# Nitrososphaera viennensis Biotin carboxyl carrier protein of putative acetyl-CoA/ propionyl-CoA carboxylase (accA)

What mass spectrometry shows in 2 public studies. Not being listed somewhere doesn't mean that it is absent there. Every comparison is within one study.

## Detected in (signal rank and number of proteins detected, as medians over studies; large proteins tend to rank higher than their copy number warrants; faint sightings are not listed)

  cultured cells: #130 of 1100 (2 studies, 120 to 140)

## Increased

  0.1 mM vs 2 mM inorganic carbon, with catalase — Nitrososphaera viennensis strain EN76 cultures — 1.7-fold (n=9)
  0.25 mM vs 2 mM inorganic carbon, with catalase — Nitrososphaera viennensis strain EN76 cultures — 1.7-fold (n=5)